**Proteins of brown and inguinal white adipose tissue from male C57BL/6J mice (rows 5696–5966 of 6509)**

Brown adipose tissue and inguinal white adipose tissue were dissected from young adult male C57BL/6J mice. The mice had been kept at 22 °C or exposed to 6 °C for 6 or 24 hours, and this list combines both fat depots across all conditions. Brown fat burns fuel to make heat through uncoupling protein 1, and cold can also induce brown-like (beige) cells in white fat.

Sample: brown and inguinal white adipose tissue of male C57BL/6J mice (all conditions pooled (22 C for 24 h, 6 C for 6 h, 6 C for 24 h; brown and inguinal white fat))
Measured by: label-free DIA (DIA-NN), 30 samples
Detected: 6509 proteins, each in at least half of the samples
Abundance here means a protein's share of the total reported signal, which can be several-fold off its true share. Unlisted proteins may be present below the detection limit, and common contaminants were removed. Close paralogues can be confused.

| Rank | Gene name | Share (ppm) | Seen in |
| --- | --- | --- | --- |
| 5696 | Znf598 | 5.7 | 30/30 |
| 5697 | Igkv16-104 | 5.7 | 30/30 |
| 5698 | Upf2 | 5.7 | 30/30 |
| 5699 | Msh6 | 5.7 | 23/30 |
| 5700 | Rrp1 | 5.7 | 30/30 |
| 5701 | Plcd3 | 5.7 | 30/30 |
| 5702 | Yipf6 | 5.7 | 30/30 |
| 5703 | Nelfa | 5.7 | 30/30 |
| 5704 | Agpat4 | 5.7 | 15/30 |
| 5705 | Rps6kb2 | 5.7 | 27/30 |
| 5706 | Gmeb2 | 5.7 | 30/30 |
| 5707 | Timp2 | 5.7 | 22/30 |
| 5708 | Clec11a | 5.7 | 27/30 |
| 5709 | Exoc3l1 | 5.7 | 29/30 |
| 5710 | Riok3 | 5.7 | 23/30 |
| 5711 | Heatr5a | 5.7 | 30/30 |
| 5712 | Ptpre | 5.6 | 21/30 |
| 5713 | Wdr47 | 5.6 | 20/30 |
| 5714 | Scrn1 | 5.6 | 25/30 |
| 5715 | Wdr24 | 5.6 | 29/30 |
| 5716 | Fblim1 | 5.6 | 30/30 |
| 5717 | Bloc1s5 | 5.6 | 29/30 |
| 5718 | Edem3 | 5.6 | 30/30 |
| 5719 | Slc30a1 | 5.6 | 29/30 |
| 5720 | Med16 | 5.6 | 30/30 |
| 5721 | Fgf2 | 5.6 | 21/30 |
| 5722 | Cbx5 | 5.6 | 30/30 |
| 5723 | Klhdc4 | 5.6 | 30/30 |
| 5724 | Yod1 | 5.6 | 30/30 |
| 5725 | Ppbp | 5.6 | 25/30 |
| 5726 | Dnajc21 | 5.5 | 30/30 |
| 5727 | Ddr2 | 5.5 | 19/30 |
| 5728 | Pdgfra | 5.5 | 23/30 |
| 5729 | Pard3 | 5.5 | 30/30 |
| 5730 | Ndc1 | 5.5 | 30/30 |
| 5731 | Dnajc16 | 5.5 | 29/30 |
| 5732 | Serpinb6b | 5.5 | 30/30 |
| 5733 | Smg8 | 5.5 | 30/30 |
| 5734 | Kcnk3 | 5.5 | 17/30 |
| 5735 | Pum3 | 5.5 | 30/30 |
| 5736 | Ddx20 | 5.5 | 28/30 |
| 5737 | Txndc9 | 5.5 | 29/30 |
| 5738 | Nme7 | 5.5 | 24/30 |
| 5739 | Arhgap21 | 5.5 | 30/30 |
| 5740 | Ankrd9 | 5.5 | 19/30 |
| 5741 | Inpp4a | 5.5 | 29/30 |
| 5742 | Mcm2 | 5.5 | 29/30 |
| 5743 | Osmr | 5.5 | 30/30 |
| 5744 | Rpusd3 | 5.5 | 29/30 |
| 5745 | Rab31 | 5.5 | 19/30 |
| 5746 | Rem1 | 5.5 | 30/30 |
| 5747 | Pus10 | 5.5 | 29/30 |
| 5748 | Adam9 | 5.5 | 26/30 |
| 5749 | Pusl1 | 5.5 | 30/30 |
| 5750 | Lig3 | 5.5 | 30/30 |
| 5751 | Psmg4 | 5.5 | 28/30 |
| 5752 | Usp48 | 5.5 | 22/30 |
| 5753 | Alg3 | 5.5 | 30/30 |
| 5754 | Taf15 | 5.4 | 30/30 |
| 5755 | Ccdc88b | 5.4 | 21/30 |
| 5756 | Sdf4 | 5.4 | 23/30 |
| 5757 | Agap1 | 5.4 | 30/30 |
| 5758 | Os9 | 5.4 | 29/30 |
| 5759 | Dgkq | 5.4 | 22/30 |
| 5760 | Habp2 | 5.4 | 23/30 |
| 5761 | Nifk | 5.4 | 28/30 |
| 5762 | Exosc7 | 5.4 | 29/30 |
| 5763 | Rtn1 | 5.4 | 29/30 |
| 5764 | Nagpa | 5.4 | 30/30 |
| 5765 | Inpp5b | 5.4 | 30/30 |
| 5766 | Igkv3-5 | 5.4 | 23/30 |
| 5767 | Fastk | 5.3 | 27/30 |
| 5768 | Sgf29 | 5.3 | 29/30 |
| 5769 | Arhgap10 | 5.3 | 30/30 |
| 5770 | Ctc1 | 5.3 | 30/30 |
| 5771 | Paxx | 5.3 | 28/30 |
| 5772 | Kdelr1 | 5.3 | 27/30 |
| 5773 | Tfeb | 5.3 | 28/30 |
| 5774 | Mkln1 | 5.3 | 30/30 |
| 5775 | Ngrn | 5.3 | 21/30 |
| 5776 | Ptpn14 | 5.3 | 26/30 |
| 5777 | Rgs3 | 5.3 | 24/30 |
| 5778 | Gdpgp1 | 5.3 | 21/30 |
| 5779 | Actr8 | 5.3 | 23/30 |
| 5780 | Nol9 | 5.3 | 27/30 |
| 5781 | Fgl2 | 5.3 | 22/30 |
| 5782 | Irf2bp1 | 5.3 | 22/30 |
| 5783 | Rxrg | 5.3 | 29/30 |
| 5784 | Dph7 | 5.2 | 30/30 |
| 5785 | Dcaf5 | 5.2 | 24/30 |
| 5786 | Znf22 | 5.2 | 30/30 |
| 5787 | Mtfr1 | 5.2 | 23/30 |
| 5788 | B4gat1 | 5.2 | 26/30 |
| 5789 | Gdap2 | 5.2 | 21/30 |
| 5790 | Crebbp | 5.2 | 30/30 |
| 5791 | Crnkl1 | 5.2 | 30/30 |
| 5792 | Camkk2 | 5.2 | 30/30 |
| 5793 | Bloc1s3 | 5.2 | 29/30 |
| 5794 | Tead1 | 5.2 | 30/30 |
| 5795 | Rnf170 | 5.2 | 30/30 |
| 5796 | Tmem131 | 5.2 | 24/30 |
| 5797 | Dnajc28 | 5.2 | 26/30 |
| 5798 | 1810009N02Rik | 5.2 | 30/30 |
| 5799 | Snx33 | 5.2 | 30/30 |
| 5800 | Hip1r | 5.2 | 30/30 |
| 5801 | Dalrd3 | 5.1 | 27/30 |
| 5802 | Pcdhga4 | 5.1 | 26/30 |
| 5803 | Pex11g | 5.1 | 30/30 |
| 5804 | Mcub | 5.1 | 23/30 |
| 5805 | Taok2 | 5.1 | 30/30 |
| 5806 | Chrac1 | 5.1 | 29/30 |
| 5807 | Adgre1 | 5.1 | 16/30 |
| 5808 | Iqca1l | 5.1 | 18/30 |
| 5809 | Tsc22d4 | 5.1 | 26/30 |
| 5810 | Bloc1s1 | 5.1 | 26/30 |
| 5811 | Pank2 | 5.1 | 30/30 |
| 5812 | Cnn2 | 5.1 | 23/30 |
| 5813 | Oasl1 | 5.1 | 18/30 |
| 5814 | Ppp1r11 | 5.1 | 30/30 |
| 5815 | C5ar1 | 5.1 | 28/30 |
| 5816 | Cant1 | 5.1 | 22/30 |
| 5817 | Snapin | 5.1 | 28/30 |
| 5818 | Pcnt | 5.1 | 20/30 |
| 5819 | Slc7a10 | 5.1 | 18/30 |
| 5820 | Eogt | 5.1 | 30/30 |
| 5821 | Pcdh12 | 5.1 | 21/30 |
| 5822 | Nfatc2 | 5.1 | 24/30 |
| 5823 | Samd4b | 5.1 | 30/30 |
| 5824 | Ifrd1 | 5.1 | 26/30 |
| 5825 | Wdr3 | 5.1 | 29/30 |
| 5826 | Sdc4 | 5.1 | 20/30 |
| 5827 | Ppan | 5 | 30/30 |
| 5828 | Hic1 | 5 | 22/30 |
| 5829 | Prpf39 | 5 | 29/30 |
| 5830 | Carmil1 | 5 | 27/30 |
| 5831 | Ube2q1 | 5 | 28/30 |
| 5832 | Numbl | 5 | 21/30 |
| 5833 | Lrrc14 | 5 | 29/30 |
| 5834 | Irf9 | 5 | 21/30 |
| 5835 | Sestd1 | 5 | 26/30 |
| 5836 | Urm1 | 5 | 30/30 |
| 5837 | Adra1a | 5 | 18/30 |
| 5838 | Chac2 | 5 | 29/30 |
| 5839 | Pirb | 5 | 24/30 |
| 5840 | Fam171a1 | 5 | 30/30 |
| 5841 | Atp11a | 5 | 19/30 |
| 5842 | Mybpc3 | 5 | 18/30 |
| 5843 | Pmp2 | 5 | 21/30 |
| 5844 | Nelfcd | 5 | 29/30 |
| 5845 | Sat2 | 5 | 26/30 |
| 5846 | Bptf | 5 | 30/30 |
| 5847 | Trim67 | 5 | 27/30 |
| 5848 | Malt1 | 4.9 | 24/30 |
| 5849 | Lrrc27 | 4.9 | 24/30 |
| 5850 | Zfp384 | 4.9 | 30/30 |
| 5851 | Nt5dc1 | 4.9 | 30/30 |
| 5852 | Tusc1 | 4.9 | 24/30 |
| 5853 | Sema4a | 4.9 | 23/30 |
| 5854 | Gnl3 | 4.9 | 30/30 |
| 5855 | Tox4 | 4.9 | 30/30 |
| 5856 | Arhgef10l | 4.9 | 20/30 |
| 5857 | Map3k6 | 4.9 | 26/30 |
| 5858 | Lage3 | 4.9 | 30/30 |
| 5859 | Cactin | 4.9 | 24/30 |
| 5860 | Crtc2 | 4.9 | 25/30 |
| 5861 | Ppp6r2 | 4.9 | 29/30 |
| 5862 | Cenpf | 4.9 | 21/30 |
| 5863 | Homer1 | 4.9 | 24/30 |
| 5864 | Cdk13 | 4.9 | 30/30 |
| 5865 | Cmah | 4.9 | 18/30 |
| 5866 | Mib2 | 4.9 | 30/30 |
| 5867 | Alg13 | 4.9 | 29/30 |
| 5868 | Amotl2 | 4.9 | 28/30 |
| 5869 | Gtpbp3 | 4.9 | 30/30 |
| 5870 | Rnf214 | 4.9 | 30/30 |
| 5871 | Stx2 | 4.8 | 29/30 |
| 5872 | Polg | 4.8 | 27/30 |
| 5873 | Vcam1 | 4.8 | 29/30 |
| 5874 | Tmem63a | 4.8 | 30/30 |
| 5875 | Bmpr2 | 4.8 | 29/30 |
| 5876 | Lpxn | 4.8 | 19/30 |
| 5877 | Man1b1 | 4.8 | 29/30 |
| 5878 | Ncor2 | 4.8 | 30/30 |
| 5879 | Castor1 | 4.8 | 29/30 |
| 5880 | Iglc2 | 4.8 | 28/30 |
| 5881 | Xrcc6 | 4.8 | 20/30 |
| 5882 | Map3k5 | 4.8 | 29/30 |
| 5883 | Gpn1 | 4.8 | 23/30 |
| 5884 | Scamp2 | 4.8 | 28/30 |
| 5885 | Glyctk | 4.8 | 27/30 |
| 5886 | Map3k4 | 4.8 | 29/30 |
| 5887 | P2rx5 | 4.8 | 17/30 |
| 5888 | Bpnt2 | 4.8 | 24/30 |
| 5889 | Immp1l | 4.8 | 22/30 |
| 5890 | Gpcpd1 | 4.8 | 28/30 |
| 5891 | Lpar6 | 4.8 | 25/30 |
| 5892 | Tnc | 4.8 | 26/30 |
| 5893 | Sipa1l2 | 4.8 | 25/30 |
| 5894 | Dmxl2 | 4.8 | 27/30 |
| 5895 | Rhag | 4.8 | 25/30 |
| 5896 | Pde3a | 4.8 | 29/30 |
| 5897 | Slx9 | 4.7 | 30/30 |
| 5898 | Armcx3 | 4.7 | 30/30 |
| 5899 | Rbm28 | 4.7 | 30/30 |
| 5900 | Dmpk | 4.7 | 25/30 |
| 5901 | Rb1cc1 | 4.7 | 30/30 |
| 5902 | Mterf3 | 4.7 | 21/30 |
| 5903 | Yif1a | 4.7 | 29/30 |
| 5904 | Rpusd4 | 4.7 | 30/30 |
| 5905 | Usp30 | 4.7 | 30/30 |
| 5906 | Mapda | 4.7 | 30/30 |
| 5907 | Pak4 | 4.7 | 22/30 |
| 5908 | Bcr | 4.7 | 30/30 |
| 5909 | Ube2f | 4.7 | 30/30 |
| 5910 | Tnfaip8l2 | 4.7 | 23/30 |
| 5911 | Capn5 | 4.7 | 26/30 |
| 5912 | Dok1 | 4.7 | 25/30 |
| 5913 | Pex12 | 4.7 | 23/30 |
| 5914 | Ankh | 4.7 | 30/30 |
| 5915 | Sfr1 | 4.6 | 30/30 |
| 5916 | Trio | 4.6 | 24/30 |
| 5917 | Eif2d | 4.6 | 30/30 |
| 5918 | Exd2 | 4.6 | 30/30 |
| 5919 | Ubl7 | 4.6 | 30/30 |
| 5920 | Flcn | 4.6 | 27/30 |
| 5921 | Ttc39b | 4.6 | 29/30 |
| 5922 | Septin1 | 4.6 | 23/30 |
| 5923 | Ankib1 | 4.6 | 30/30 |
| 5924 | Pogz | 4.6 | 30/30 |
| 5925 | Dock4 | 4.6 | 28/30 |
| 5926 | Crppa | 4.6 | 25/30 |
| 5927 | Galnt16 | 4.6 | 27/30 |
| 5928 | Kdm5a | 4.6 | 23/30 |
| 5929 | Cyp2j9 | 4.6 | 27/30 |
| 5930 | Dennd3 | 4.6 | 30/30 |
| 5931 | F9 | 4.6 | 30/30 |
| 5932 | Ythdc2 | 4.5 | 29/30 |
| 5933 | Suds3 | 4.5 | 24/30 |
| 5934 | Dennd5b | 4.5 | 28/30 |
| 5935 | Ccdc97 | 4.5 | 30/30 |
| 5936 | Adam23 | 4.5 | 21/30 |
| 5937 | Wdr70 | 4.5 | 28/30 |
| 5938 | Sh3d19 | 4.5 | 26/30 |
| 5939 | Ppp4r3b | 4.5 | 30/30 |
| 5940 | Ear6 | 4.5 | 19/30 |
| 5941 | Cblb | 4.5 | 24/30 |
| 5942 | Rbl2 | 4.5 | 26/30 |
| 5943 | Sirt4 | 4.5 | 27/30 |
| 5944 | Als2 | 4.5 | 29/30 |
| 5945 | Atp11b | 4.5 | 29/30 |
| 5946 | Taf6 | 4.5 | 25/30 |
| 5947 | Ryr2 | 4.5 | 23/30 |
| 5948 | Mocos | 4.5 | 21/30 |
| 5949 | Q61782 | 4.5 | 20/30 |
| 5950 | Cd48 | 4.5 | 16/30 |
| 5951 | Atl1 | 4.5 | 22/30 |
| 5952 | Slc4a7 | 4.4 | 30/30 |
| 5953 | Perm1 | 4.4 | 17/30 |
| 5954 | Basp1 | 4.4 | 29/30 |
| 5955 | Ntrk2 | 4.4 | 28/30 |
| 5956 | Cfap36 | 4.4 | 19/30 |
| 5957 | Slc7a6os | 4.4 | 30/30 |
| 5958 | Ppm1k | 4.4 | 26/30 |
| 5959 | Etv6 | 4.4 | 29/30 |
| 5960 | Polr3a | 4.4 | 23/30 |
| 5961 | Prkab2 | 4.4 | 25/30 |
| 5962 | Fnbp4 | 4.4 | 28/30 |
| 5963 | Ehmt2 | 4.4 | 29/30 |
| 5964 | Tmem161a | 4.4 | 21/30 |
| 5965 | Lrrc41 | 4.4 | 30/30 |
| 5966 | Tulp3 | 4.4 | 24/30 |